PF3D7_1462300, GTP-binding protein, putative in Plasmodium falciparum

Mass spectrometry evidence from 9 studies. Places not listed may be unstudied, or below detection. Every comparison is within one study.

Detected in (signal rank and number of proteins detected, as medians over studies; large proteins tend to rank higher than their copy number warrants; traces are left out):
gametocytes [no. 250 of 4300 (1 study)]
cultured cells [no. 360 of 3500 (3 studies, 260 to 460)]
cultured cells (Plasmodium falciparum with Homo sapiens) [no. 520 of 2500 (1 study)]
asexual blood stage (Plasmodium falciparum with Homo sapiens) [no. 870 of 5900 (1 study)]
stage V gametocytes [no. 650 of 2300 (1 study)]

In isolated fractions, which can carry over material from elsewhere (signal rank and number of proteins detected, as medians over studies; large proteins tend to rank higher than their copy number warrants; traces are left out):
gametocytes, 35-45% sucrose fraction [no. 440 of 1700 (1 study)]

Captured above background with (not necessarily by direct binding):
streptavidin pull-downs from Plasmodium falciparum 3D7 blood-stage parasites expressing 2xFKBP-PfVAP and FRB-miniTurbo | rapalog-induced miniTurbo recruitment to PfVAP vs no rapalog | 5.1-fold (n=3)
probe pull-downs from saponin-freed Plasmodium falciparum 3D7 blood-stage parasites | probe 1591 pull-down vs DMSO control | quantified only in probe 1591 (n=3)